**Human infrarenal abdominal aortic aneurysm wall without thrombus versus non-aneurysmal infrarenal aorta [1-378 of 1136]**

Abdominal aortic aneurysm is a progressive widening of the aorta that can rupture. The aneurysm wall fragments here were collected at open surgical repair and grouped as aneurysm wall without attached thrombus, because their proteome did not resemble the intraluminal thrombus. Controls are infrarenal aortas taken from deceased individuals of similar age with no aneurysm.

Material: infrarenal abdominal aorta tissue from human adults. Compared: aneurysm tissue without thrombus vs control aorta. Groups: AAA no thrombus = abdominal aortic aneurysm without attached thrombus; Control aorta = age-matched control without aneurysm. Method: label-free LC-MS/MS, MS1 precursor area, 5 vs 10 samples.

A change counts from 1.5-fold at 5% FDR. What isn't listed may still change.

Of 2294 proteins compared, 579 were higher and 557 lower in “AAA no thrombus” than in “Control aorta”.

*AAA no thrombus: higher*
* Azurocidin (AZU1); 110x
* Marginal zone B- and B1-cell-specific protein (MZB1); 68x
* Protein S100-A12 (S100A12); 48x
* Macrophage metalloelastase (MMP12); 45x
* Lactotransferrin (LTF); 40x
* Myeloblastin (PRTN3); 39x
* Cathelicidin antimicrobial peptide (CAMP); 39x
* Spectrin alpha chain, erythrocytic 1 (SPTA1); 35x
* Matrix metalloproteinase-9 (MMP9); 35x
* Histone H4 (H4C1); 33x
* Platelet factor 4 variant (PF4V1); 31x
* Myeloperoxidase (MPO); 31x
* Ferritin light chain (FTL); 28x
* Interstitial collagenase (MMP1); 28x
* Histone H2B (HIST2H2BF); 27x
* Histone H2B type 1-J (H2BC11); 26x
* Band 3 anion transport protein (SLC4A1); 26x
* Histone H2A.Z (H2AZ1); 26x
* Lamin-B1 (LMNB1); 25x
* Receptor-type tyrosine-protein phosphatase C (PTPRC); 24x
* Core histone macro-H2A.1 (MACROH2A1); 22x
* Hemoglobin subunit delta (HBD); 21x
* Solute carrier family 2, facilitated glucose transporter member 3 (SLC2A3); 20x
* Hemoglobin subunit beta (HBB); 19x
* Ras-related C3 botulinum toxin substrate 2 (RAC2); 19x
* Ankyrin-1 (ANK1); 19x
* Integrin alpha-M (ITGAM); 19x
* Protein S100-A9 (S100A9); 18x
* Carbonic anhydrase 1 (CA1); 18x
* Spectrin beta chain, erythrocytic (SPTB); 17x
* Protein S100-A8 (S100A8); 17x
* Platelet glycoprotein 4 (CD36); 17x
* Neutrophil gelatinase-associated lipocalin (LCN2); 17x
* Carbonic anhydrase 2 (CA2); 17x
* Histone H1.5 (H1-5); 17x
* Alpha-hemoglobin-stabilizing protein (AHSP); 17x
* Serum paraoxonase/arylesterase 1 (PON1); 16x
* Histone H2A type 2-B (H2AC21); 15x
* 1-phosphatidylinositol 4,5-bisphosphate phosphodiesterase gamma-2 (PLCG2); 15x
* Pro-interleukin-16 (IL16); 15x
* Unconventional myosin-Ig (MYO1G); 15x
* Beta-parvin (PARVB); 14x
* Neutrophil defensin 1 (DEFA1); 14x
* Tubulin beta-1 chain (TUBB1); 13x
* Hemoglobin subunit alpha (HBA1); 13x
* Lymphocyte-specific protein 1 (LSP1); 13x
* HLA class II histocompatibility antigen gamma chain (CD74); 13x
* Thrombospondin-1 (THBS1); 13x
* Coronin-1A (CORO1A); 12x
* Tyrosine-protein phosphatase non-receptor type 6 (PTPN6); 12x
* Ferritin heavy chain (FTH1); 12x
* Hexokinase-3 (HK3); 12x
* Tenascin (TNC); 12x
* Nidogen-2 (NID2); 12x
* Epidermal growth factor receptor (EGFR); 11x
* 55 kDa erythrocyte membrane protein (MPP1); 11x
* MARCKS-related protein (MARCKSL1); 11x
* Beta-adducin (ADD2); 11x
* Bisphosphoglycerate mutase (BPGM); 10x
* Aminopeptidase N (ANPEP); 10x
* NADPH oxidase 2 (CYBB); 10x
* Mitochondrial import receptor subunit TOM22 homolog (TOMM22); 9.7x
* Peptidyl-prolyl cis-trans isomerase FKBP11 (FKBP11); 9.5x
* Integrin beta-2 (ITGB2); 9.3x
* Heme oxygenase 1 (HMOX1); 9.3x
* Bridging integrator 2 (BIN2); 9.2x
* F-box only protein 7 (FBXO7); 9x
* Myeloid cell nuclear differentiation antigen (MNDA); 8.9x
* Immunoglobulin heavy variable 2-70 (IGHV2-70); 8.9x
* Secreted frizzled-related protein 2 (SFRP2); 8.6x
* Multimerin-1 (MMRN1); 8.6x
* Nuclear mitotic apparatus protein 1 (NUMA1); 8.5x
* Integrin alpha-6 (ITGA6); 8.5x
* Cathepsin G (CTSG); 8.3x
* Purine nucleoside phosphorylase (PNP); 8.2x
* Sarcoplasmic/endoplasmic reticulum calcium ATPase 3 (ATP2A3); 8.2x
* Coronin-7 (CORO7); 8.2x
* Polyunsaturated fatty acid 5-lipoxygenase (ALOX5); 8.1x
* Glia-derived nexin (SERPINE2); 8x
* Coagulation factor V (F5); 8x
* Non-histone chromosomal protein HMG-14 (HMGN1); 7.9x
* Pleckstrin (PLEK); 7.7x
* Bactericidal permeability-increasing protein (BPI); 7.7x
* Catalase (CAT); 7.6x
* Putative neutrophil cytosol factor 1B (NCF1B); 7.6x
* Nucleolar protein 58 (NOP58); 7.6x
* Thromboxane-A synthase (TBXAS1); 7.4x
* Coiled-coil domain-containing protein 80 (CCDC80); 7.3x
* Amino acid transporter heavy chain SLC3A2 (SLC3A2); 7.3x
* Phospholipase B-like 1 (PLBD1); 7.3x
* Integrin alpha-IIb (ITGA2B); 7.2x
* Fermitin family homolog 3 (FERMT3); 7.1x
* HLA class I histocompatibility antigen, B alpha chain (HLA-B); 7x
* Ena/VASP-like protein (EVL); 7x
* C4b-binding protein alpha chain (C4BPA); 7x
* Asporin (ASPN); 7x
* Protein DDI1 homolog 2 (DDI2); 6.9x
* Intercellular adhesion molecule 1 (ICAM1); 6.9x
* Plastin-2 (LCP1); 6.9x
* Leucine-rich repeat-containing protein 25 (LRRC25); 6.7x
* Phosphatidylinositol-glycan-specific phospholipase D (GPLD1); 6.7x
* Protein 4.2 (EPB42); 6.7x
* Platelet basic protein (PPBP); 6.6x
* Porphobilinogen deaminase (HMBS); 6.6x
* Thy-1 membrane glycoprotein (THY1); 6.4x
* Coagulation factor X (F10); 6.4x
* Poly [ADP-ribose] polymerase 1 (PARP1); 6.3x
* Lamin B2, isoform CRA_a (LMNB2); 6.3x
* Ras-related protein Rab-27B (RAB27B); 6.3x
* Laminin subunit alpha-4 (LAMA4); 6.2x
* 2-oxoisovalerate dehydrogenase subunit alpha, mitochondrial (BCKDHA); 6.1x
* Ras GTPase-activating-like protein IQGAP2 (IQGAP2); 6.1x
* von Willebrand factor (VWF); 6x
* Structural maintenance of chromosomes flexible hinge domain-containing protein 1 (SMCHD1); 5.9x
* Dynamin-like GTPase OPA1, mitochondrial (OPA1); 5.8x
* Grancalcin (GCA); 5.8x
* Histone H1.3 (H1-3); 5.8x
* Solute carrier family 2, facilitated glucose transporter member 1 (SLC2A1); 5.8x
* Haptoglobin-related protein (HPR); 5.7x
* Hemoglobin subunit theta-1 (HBQ1); 5.5x
* Mannan-binding lectin serine protease 1 (MASP1); 5.5x
* Nucleolar protein 56 (NOP56); 5.3x
* NAD-dependent malic enzyme, mitochondrial (ME2); 5.3x
* GTPase IMAP family member 4 (GIMAP4); 5.2x
* Splicing factor 3B subunit 1 (SF3B1); 5.2x
* Galectin-10 (CLC); 5.1x
* U5 small nuclear ribonucleoprotein 200 kDa helicase (SNRNP200); 5.1x
* Inter-alpha-trypsin inhibitor heavy chain H2 (ITIH2); 5.1x
* Estradiol 17-beta-dehydrogenase 11 (HSD17B11); 5.1x
* Pentraxin-related protein PTX3 (PTX3); 5.1x
* Apolipoprotein B-100 (APOB); 5.1x
* Proteasome subunit beta type-9 (PSMB9); 5.1x
* Sideroflexin-1 (SFXN1); 5x
* Platelet-activating factor acetylhydrolase (PLA2G7); 5x
* Apolipoprotein A-I (APOA1); 5x
* Glia maturation factor gamma (GMFG); 5x
* Apolipoprotein A-II (APOA2); 5x
* Factor VII-activating protease (HABP2); 5x
* Pro-cathepsin H (CTSH); 4.9x
* Caspase-1 (CASP1); 4.9x
* Actin-like protein 6A (ACTL6A); 4.9x
* Glutathione S-transferase kappa 1 (GSTK1); 4.9x
* Immunoglobulin heavy variable 1-2 (IGHV1-2); 4.8x
* Glutamate--cysteine ligase catalytic subunit (GCLC); 4.8x
* Haptoglobin (HP); 4.8x
* Immunoglobulin heavy constant alpha 1 (IGHA1); 4.8x
* Metalloproteinase inhibitor 3 (TIMP3); 4.8x
* Putative small nuclear ribonucleoprotein G-like protein 15 (SNRPGP15); 4.8x
* Protein 4.1 (EPB41); 4.7x
* Voltage-dependent anion-selective channel protein 3 (VDAC3); 4.7x
* CD209 antigen (CD209); 4.7x
* Fibrinogen beta chain (FGB); 4.7x
* Immunoglobulin heavy constant mu (IGHM); 4.6x
* Attractin (ATRN); 4.6x
* Afamin (AFM); 4.6x
* Heparin cofactor 2 (SERPIND1); 4.6x
* Apolipoprotein M (APOM); 4.5x
* Carboxypeptidase N subunit 2 (CPN2); 4.5x
* Immunoglobulin lambda variable 3-21 (IGLV3-21); 4.5x
* Signal peptidase complex subunit 3 (SPCS3); 4.4x
* Tyrosine-protein kinase Lyn (LYN); 4.4x
* Plasminogen (PLG); 4.4x
* 5'-3' exonuclease PLD3 (PLD3); 4.3x
* Pre-mRNA-processing factor 19 (PRPF19); 4.3x
* Thymidine phosphorylase (TYMP); 4.3x
* Isocitrate dehydrogenase [NADP], mitochondrial (IDH2); 4.2x
* Platelet endothelial cell adhesion molecule (PECAM1); 4.2x
* AMP deaminase 3 (AMPD3); 4.1x
* Septin-6 (SEPT6); 4.1x
* Antigen peptide transporter 1 (TAP1); 4.1x
* Tropomyosin alpha-3 chain (TPM3); 4.1x
* Plasma kallikrein heavy chain (KLKB1); 4x
* Latexin (LXN); 4x
* Low affinity immunoglobulin gamma Fc region receptor II-b (FCGR2B); 4x
* Alpha-actinin-2 (ACTN2); 4x
* Alpha-2-macroglobulin (A2M); 4x
* Mitotic checkpoint protein BUB3 (BUB3); 4x
* Gamma-interferon-inducible protein 16 (IFI16); 4x
* Serine hydroxymethyltransferase, mitochondrial (SHMT2); 4x
* Sister chromatid cohesion protein PDS5 homolog A (PDS5A); 4x
* Ig lambda-2 chain C regions (IGLC2); 3.9x
* Apolipoprotein C-III (APOC3); 3.9x
* Arylacetamide deacetylase-like 1 (NCEH1); 3.9x
* Inter-alpha-trypsin inhibitor heavy chain H3 (ITIH3); 3.9x

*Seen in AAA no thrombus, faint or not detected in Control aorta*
* T-cell leukemia/lymphoma protein 1A (TCL1A); 4/5 replicates
* Cytochrome P450 1B1 (CYP1B1); 4/5 replicates

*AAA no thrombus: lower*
* Latent-transforming growth factor beta-binding protein 1 (LTBP1); 42x
* Heat shock protein beta-7 (HSPB7); 35x
* Protein phosphatase 1 regulatory subunit 14A (PPP1R14A); 28x
* Secreted frizzled-related protein 3 (FRZB); 28x
* Filamin-binding LIM protein 1 (FBLIM1); 27x
* Smoothelin (SMTN); 25x
* Microfibril-associated glycoprotein 4 (MFAP4); 24x
* Hyaluronan and proteoglycan link protein 1 (HAPLN1); 21x
* Thyroid receptor-interacting protein 6 (TRIP6); 20x
* Gap junction alpha-1 protein (GJA1); 20x
* PDZ and LIM domain protein 3 (PDLIM3); 20x
* LIM and calponin homology domains-containing protein 1 (LIMCH1); 19x
* Integrin alpha-8 (ITGA8); 18x
* Adenylosuccinate synthetase isozyme 1 (ADSS1); 18x
* Filamin A-interacting protein 1-like (FILIP1L); 17x
* Sushi domain-containing protein 5 (SUSD5); 17x
* EH domain-containing protein 3 (EHD3); 16x
* Four and a half LIM domains protein 3 (FHL3); 16x
* Calponin-1 (CNN1); 15x
* Fibulin-5 (FBLN5); 15x
* Cysteine-rich protein 2 (CRIP2); 15x
* Aggrecan core protein (ACAN); 14x
* PDZ and LIM domain protein 2 (PDLIM2); 14x
* Cysteine and glycine-rich protein 2 (CSRP2); 13x
* Supervillin (SVIL); 13x
* Delta-sarcoglycan (SGCD); 12x
* 3-hydroxyanthranilate 3,4-dioxygenase (HAAO); 12x
* BAG family molecular chaperone regulator 3 (BAG3); 12x
* Cocaine- and amphetamine-regulated transcript protein (CARTPT); 11x
* Chondroitin sulfate proteoglycan 4 (CSPG4); 11x
* Nexilin (NEXN); 11x
* SPARC-like protein 1 (SPARCL1); 11x
* Sorbin and SH3 domain-containing protein 1 (SORBS1); 11x
* Aldo-keto reductase family 1 member C3 (AKR1C3); 10x
* Glypican-6 (GPC6); 10x
* Alpha-N-acetylgalactosaminidase (NAGA); 10x
* Inositol 1,4,5-triphosphate receptor associated 1 (IRAG1); 10x
* Four and a half LIM domains protein 1 (FHL1); 10x
* Carbohydrate sulfotransferase 14 (CHST14); 10x
* Tensin-2 (TNS2); 10x
* cGMP-dependent protein kinase 1 (PRKG1); 10x
* Destrin (DSTN); 9.6x
* FYVE and coiled-coil domain-containing protein 1 (FYCO1); 9.4x
* Transcriptional coactivator YAP1 (YAP1); 9.4x
* Insulin-like growth factor-binding protein 6 (IGFBP6); 9.3x
* Phosphoglucomutase-like protein 5 (PGM5); 9.2x
* Secreted frizzled-related protein 1 (SFRP1); 9x
* CD166 antigen (ALCAM); 9x
* LIM and cysteine-rich domains protein 1 (LMCD1); 8.9x
* Actin nucleation-promoting factor WASL (WASL); 8.7x
* Sorbin and SH3 domain-containing protein 2 (SORBS2); 8.6x
* Ester hydrolase C11orf54 (C11orf54); 8.5x
* Transgelin (TAGLN); 8.2x
* Adipogenesis regulatory factor (ADIRF); 8.2x
* CCN family member 3 (CCN3); 8x
* Serine/threonine-protein kinase 38-like (STK38L); 7.8x
* Serum amyloid A-1 protein (SAA1); 7.7x
* Myozenin-2 (MYOZ2); 7.7x
* Oxidation resistance protein 1 (OXR1); 7.6x
* Lipoma-preferred partner (LPP); 7.6x
* Sodium/potassium-transporting ATPase subunit beta-1 (ATP1B1); 7.6x
* Glycogen phosphorylase, muscle form (PYGM); 7.5x
* PTB domain-containing engulfment adapter protein 1 (GULP1); 7.5x
* Fermitin family homolog 2 (FERMT2); 7.5x
* Ras-related protein Rab-23 (RAB23); 7.4x
* Versican core protein (VCAN); 7.2x
* Zyxin (ZYX); 7.2x
* Cofilin-2 (CFL2); 7.2x
* Anoctamin-6 (ANO6); 7.2x
* Cadherin-13 (CDH13); 7.2x
* Extracellular superoxide dismutase [Cu-Zn] (SOD3); 7.1x
* cGMP-specific 3',5'-cyclic phosphodiesterase (PDE5A); 7.1x
* SPARC-related modular calcium-binding protein 2 (SMOC2); 7x
* PDZ and LIM domain protein 7 (PDLIM7); 7x
* LIM and senescent cell antigen-like-containing domain protein 2 (LIMS2); 7x
* Leiomodin-1 (LMOD1); 7x
* Protein phosphatase 1 regulatory subunit 12 (PPP1R12B); 7x
* Importin subunit alpha-3 (KPNA4); 6.9x
* Tropomyosin beta chain (TPM2); 6.8x
* Heat shock protein beta-1 (HSPB1); 6.8x
* Myosin-10 (MYH10); 6.8x
* Palladin (PALLD); 6.8x
* Protein phosphatase 1 regulatory subunit 12C (PPP1R12C); 6.7x
* Contactin-1 (CNTN1); 6.4x
* Transgelin-2 (TAGLN2); 6.4x
* Gamma-enolase (ENO2); 6.3x
* Sarcospan (SSPN); 6.3x
* Myosin-11 (MYH11); 6.2x
* Insulin-like growth factor-binding protein 5 (IGFBP5); 6.2x
* Cysteine and glycine-rich protein 1 (CSRP1); 6.1x
* Protein Niban 1 (NIBAN1); 6.1x
* von Willebrand factor A domain-containing protein 5A (VWA5A); 6.1x
* NAD(P)H dehydrogenase [quinone] 1 (NQO1); 6.1x
* Alpha-crystallin B chain (CRYAB); 6.1x
* Reticulocalbin-2 (RCN2); 6x
* Inter-alpha-trypsin inhibitor heavy chain H5 (ITIH5); 6x
* Filamin-A (FLNA); 6x
* D-3-phosphoglycerate dehydrogenase (PHGDH); 5.9x
* PRKC apoptosis WT1 regulator protein (PAWR); 5.8x
* Tensin-1 (TNS1); 5.8x
* Junctional adhesion molecule C (JAM3); 5.7x
* Testin (TES); 5.7x
* Heat shock protein beta-8 (HSPB8); 5.7x
* Glycogenin-1 (GYG1); 5.6x
* EGF domain-specific O-linked N-acetylglucosamine transferase (EOGT); 5.6x
* Alpha-parvin (PARVA); 5.6x
* Matrix Gla protein (MGP); 5.5x
* Microtubule-associated protein 1B (MAP1B); 5.5x
* Chloride intracellular channel protein 4 (CLIC4); 5.4x
* PDZ and LIM domain protein 4 (PDLIM4); 5.4x
* Phosphoglucomutase-1 (PGM1); 5.3x
* Death-associated protein kinase 3 (DAPK3); 5.3x
* Integrin alpha-3 (ITGA3); 5.3x
* Sorting nexin-18 (SNX18); 5.3x
* PALM2-AKAP2 fusion protein (PALM2AKAP2); 5.3x
* Phosphatidylinositol 5-phosphate 4-kinase type-2 gamma (PIP4K2C); 5.2x
* Alpha-endosulfine (ENSA); 5.2x
* Mth938 domain-containing protein (AAMDC); 5.2x
* Alcohol dehydrogenase class-3 (ADH5); 5.1x
* Ras-related protein R-Ras2 (RRAS2); 5.1x
* NADH-cytochrome b5 reductase 2 (CYB5R2); 5.1x
* Protein NDRG2 (NDRG2); 5.1x
* Nesprin-1 (SYNE1); 5.1x
* Plastin-3 (PLS3); 5x
* Protein S100-A6 (S100A6); 5x
* Adenylyl cyclase-associated protein 2 (CAP2); 4.9x
* Calcium/calmodulin-dependent protein kinase type II subunit gamma (CAMK2G); 4.9x
* Ectonucleotide pyrophosphatase/phosphodiesterase family member 1 (ENPP1); 4.9x
* Vinculin (VCL); 4.8x
* Fatty acid-binding protein, heart (FABP3); 4.8x
* Caldesmon (CALD1); 4.8x
* Collagen alpha-1(XVIII) chain (COL18A1); 4.7x
* Integrin beta-5 (ITGB5); 4.7x
* Ras-related protein R-Ras (RRAS); 4.7x
* Echinoderm microtubule-associated protein-like 1 (EML1); 4.7x
* Serpin B6 (SERPINB6); 4.7x
* Uncharacterized protein KIAA1671 (KIAA1671); 4.7x
* Ankycorbin (RAI14); 4.7x
* Fibulin-1 (FBLN1); 4.7x
* Protein enabled homolog (ENAH); 4.7x
* Endophilin-B2 (SH3GLB2); 4.6x
* Uncharacterized protein C1orf198 (C1orf198); 4.6x
* Ras suppressor protein 1 (RSU1); 4.6x
* Dual specificity protein phosphatase 3 (DUSP3); 4.6x
* Filamin-C (FLNC); 4.6x
* B-cell receptor-associated protein 29 (BCAP29); 4.6x
* BRO1 domain-containing protein BROX (BROX); 4.5x
* Latent-transforming growth factor beta-binding protein 2 (LTBP2); 4.5x
* Myosin regulatory light polypeptide 9 (MYL9); 4.5x
* Scaffold protein ILK (ILK); 4.5x
* Tropomyosin alpha-4 chain (TPM4); 4.4x
* Integrin alpha-1 (ITGA1); 4.4x
* 1-phosphatidylinositol 4,5-bisphosphate phosphodiesterase delta-1 (PLCD1); 4.4x
* Hephaestin (HEPH); 4.4x
* Coiled-coil domain-containing protein 6 (CCDC6); 4.4x
* All-trans-retinol dehydrogenase [NAD(+)] ADH1B (ADH1B); 4.4x
* Amine oxidase [copper-containing] 3 (AOC3); 4.3x
* DnaJ homolog subfamily B member 4 (DNAJB4); 4.3x
* LIM and SH3 domain protein 1 (LASP1); 4.3x
* Calponin-3 (CNN3); 4.3x
* Epsilon-sarcoglycan (SGCE); 4.3x
* NHL repeat-containing protein 2 (NHLRC2); 4.3x
* ADP-ribose glycohydrolase MACROD1 (MACROD1); 4.3x
* Protein CutA (CUTA); 4.3x
* Synaptopodin-2 (SYNPO2); 4.2x
* Cdc42-interacting protein 4 (TRIP10); 4.2x
* Enolase-phosphatase E1 (ENOPH1); 4.2x
* Tropomyosin alpha-1 chain (TPM1); 4.2x
* Vinexin (SORBS3); 4.2x
* Src substrate cortactin (CTTN); 4.2x
* Transforming growth factor beta-1-induced transcript 1 protein (TGFB1I1); 4.2x
* Nucleolar protein 3 (NOL3); 4.1x
* Dual specificity mitogen-activated protein kinase kinase 1 (MAP2K1); 4.1x
* Heat shock protein beta-6 (HSPB6); 4.1x
* Protein NOXP20 (FAM114A1); 4.1x
* Glycogen phosphorylase, brain form (PYGB); 4.1x
* Fibromodulin (FMOD); 4.1x
* Carbonyl reductase [NADPH] 3 (CBR3); 4.1x
* Acireductone dioxygenase (ADI1); 4x
* PDZ and LIM domain protein 1 (PDLIM1); 4x
* Carboxymethylenebutenolidase homolog (CMBL); 4x
* Protein unc-45 homolog A (UNC45A); 3.9x
* EGF-containing fibulin-like extracellular matrix protein 1 (EFEMP1); 3.9x
* Large ribosomal subunit protein eL19 (RPL19); 3.9x

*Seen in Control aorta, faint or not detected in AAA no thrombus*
* PTB-containing, cubilin and LRP1-interacting protein (PID1); 10/10 replicates
* Uncharacterized protein C11orf96 (C11orf96); 8/10 replicates
* Paxillin (PXN); 10/10 replicates
* Starch-binding domain-containing protein 1 (STBD1); 10/10 replicates
* Microtubule-associated protein 2 (MAP2); 10/10 replicates
* Ribulose-phosphate 3-epimerase (RPE); 10/10 replicates
* Anoctamin (ANO1); 10/10 replicates
* FAS-associated death domain protein (FADD); 8/10 replicates

Neutrophil proteins (azurocidin, myeloblastin, myeloperoxidase, lactotransferrin, cathelicidin, S100A12) and the elastin- and matrix-degrading enzymes MMP12, MMP9 and MMP1 rank among the largest increases, alongside histones and the leukocyte marker PTPRC. Smooth muscle contractile proteins (smoothelin, calponin-1, MYH11, PPP1R14A) and elastic-fibre proteins such as fibulin-5 and MFAP4 fall, consistent with the loss of medial smooth muscle and elastic lamellae in aneurysms. Haemoglobin, spectrin, band 3 and carbonic anhydrase 1 also rise, reflecting red cells or haemorrhage in the wall. The controls were taken post mortem, whereas the aneurysm tissue came from surgery, so part of the difference may come from how the tissue was obtained.